**Ubiquitin conjugating enzyme E2 V1 (UBE2V1), Sus scrofa [A0A287BSL7]**

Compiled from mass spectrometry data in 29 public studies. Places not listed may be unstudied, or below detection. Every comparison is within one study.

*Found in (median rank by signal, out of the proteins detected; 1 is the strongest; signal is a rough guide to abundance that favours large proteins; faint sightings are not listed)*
  oocytes  rank 150 of 1700 (1 study)
  pancreas  rank 340 of 6500 (2 studies, 250 to 440)
  pancreatic ductal organoids  rank 440 of 8300 (1 study)
  caudate nucleus  rank 500 of 5100 (1 study)
  fermented sausage (Sus scrofa with Lactococcus lactis)  rank 360 of 1900 (1 study)
  skeletal muscle  rank 360 of 1900 (2 studies, 320 to 410)
  cerebral cortex  rank 590 of 4600 (1 study)
  left atrium  rank 650 of 5200 (1 study)
  right atrium  rank 680 of 5200 (1 study)
  lung  rank 500 of 2800 (2 studies, 25 to 970)
  airway leukocytes  rank 510 of 2400 (1 study)
  IPEC-J2 cells (Sus scrofa with Salmonella enterica)  rank 480 of 2100 (1 study)
  lung  rank 520 of 2400 (1 study)
  left ventricle  rank 830 of 5000 (1 study)
  blood plasma  rank 380 of 1000 (1 study)
  heart left ventricle  rank 590 of 2400 (2 studies, 390 to 790)
  right ventricle  rank 900 of 5000 (1 study)
  proximal colon  rank 880 of 3500 (1 study)
  IPEC-J2 cells  rank 690 of 2000 (1 study)
  lung lower lobe  rank 860 of 3200 (1 study)
  lung upper lobe  rank 840 of 2900 (1 study)
  liver  rank 980 of 3700 (2 studies, 960 to 990)
  heart  rank 830 of 2400 (1 study)
  breast  rank 900 of 2200 (1 study)
  peripheral blood mononuclear cells  rank 1100 of 2800 (1 study)
  artery  rank 1000 of 2100 (1 study)
  distal colon  rank 1300 of 3200 (1 study)
  vocal fold  rank 1000 of 1600 (1 study)
  jejunum  rank 1600 of 3500 (1 study)
  anterior pituitary cells  rank 2200 of 6400 (1 study)
  stomach pylorus  rank 1600 of 3000 (1 study)
  stomach fundus  rank 1500 of 2400 (1 study)
  longissimus dorsi muscle  rank 2200 of 5100 (1 study)
  kidney  rank 1800 of 3300 (1 study)
  cecum  rank 2400 of 3500 (1 study)
  pituitary gland  rank 3800 of 6400 (1 study)

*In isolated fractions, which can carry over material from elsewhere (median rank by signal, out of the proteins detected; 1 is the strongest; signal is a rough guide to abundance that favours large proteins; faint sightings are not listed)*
  seminal plasma, extracellular vesicles  rank 390 of 1700 (2 studies, 300 to 490)

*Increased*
  longissimus dorsi muscle of large-body Lijiang pigs | 6 months vs 0 months old, large-body Lijiang pigs | 7.5-fold (n=3)
  longissimus dorsi muscle of small-body Lijiang pigs | 6 months vs 0 months old, small-body Lijiang pigs | 4.8-fold (n=3)